## rubB, Rubredoxin reductase, Pseudomonas putida [Q88C69]

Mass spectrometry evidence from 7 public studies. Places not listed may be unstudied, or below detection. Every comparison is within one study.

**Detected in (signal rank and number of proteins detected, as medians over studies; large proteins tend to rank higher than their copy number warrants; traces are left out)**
- cultured cells	#1100 of 2000 (5 studies, 810 to 1400)

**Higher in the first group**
- 2-aminoethylphosphonate as sole phosphorus source vs low phosphate — membrane-enriched fraction of cultured Pseudomonas putida BIRD-1 ΔaepXVW mutant cells — 7.7x (n=3)
- isoprenol vs no isoprenol — Pseudomonas putida KT2440 strain HGL0640 cultured in M9 glucose medium — 1.5x (n=3)

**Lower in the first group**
- gacA deletion vs parent strain — engineered Pseudomonas putida KT2440 strain 2162 cells — 2.4x (n=4)
- gacA E197K and fabB L77P double mutant vs parental strain, both grown in 100 mM acetate — genome-reduced Pseudomonas putida KT2440 SEM1.4 cells grown on acetate minimal medium — 2.2x (n=4)